Caenorhabditis elegans let-754 – Adenylate kinase [P34346]

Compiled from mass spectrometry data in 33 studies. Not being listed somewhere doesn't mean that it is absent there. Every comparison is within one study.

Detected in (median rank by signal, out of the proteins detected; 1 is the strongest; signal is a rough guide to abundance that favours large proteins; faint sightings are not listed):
* young adult	#280 of 4900 (3 studies, 120 to 340)
* dauer larva	#230 of 3100 (1 study)
* whole body	#320 of 5100 (9 studies, middle half 300 to 410)
* whole organism	#310 of 3800 (7 studies, 190 to 670)
* L4 larva	#320 of 3800 (2 studies, 300 to 350)
* larva	#300 of 3300 (1 study)
* gravid adult	#310 of 3400 (1 study)
* whole animal	#400 of 4700 (4 studies, 280 to 540)
* adult worm	#330 of 2100 (1 study)
* gonad	#410 of 2500 (1 study)
* intestine	#400 of 2100 (1 study)
* germline	#290 of 720 (1 study)
* embryo	#840 of 1900 (1 study)
* whole worm	#740 of 1400 (1 study)

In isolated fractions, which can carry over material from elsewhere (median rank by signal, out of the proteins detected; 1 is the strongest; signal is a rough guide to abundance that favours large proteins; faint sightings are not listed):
* whole-animal lysate, soluble fraction	#290 of 4000 (1 study)
* L4 larva, mitochondria	#560 of 5900 (1 study)
* whole animal, polysomes	#560 of 2900 (1 study)
* whole animal, insoluble fraction	#980 of 3900 (1 study)

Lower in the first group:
* day 6 vs day 0, wild type, in insoluble protein aggregates from Caenorhabditis elegans: 3.7× (n=3)
* added Sip1 vs no added chaperone, in insoluble fraction of lysate from non-synchronized hsp-17 deletion Caenorhabditis elegans heated at 37 °C: 4.3× (n=4)
* adult day 12 vs adult day 2, both control RNAi, in whole adult Caenorhabditis elegans worms fed E. coli HT115: 1.5× (n=5)

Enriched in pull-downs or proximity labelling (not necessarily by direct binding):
* TurboID::PRG-1 pull-down vs TurboID::PIE-1 3'UTR control, in TurboID proximity-labelling pull-downs from adult Caenorhabditis elegans: 2.4× (n=3)
* TurboID::NPP-14 pull-down vs TurboID::PIE-1 3'UTR control, in TurboID proximity-labelling pull-downs from adult Caenorhabditis elegans: 3.5× (n=3)

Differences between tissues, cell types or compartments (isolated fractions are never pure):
* gonad vs intestine, tissue pooled from five worms, in Caenorhabditis elegans: 1.7× lower (n=4)
* gonad vs intestine, in Caenorhabditis elegans: 2.4× lower (n=3)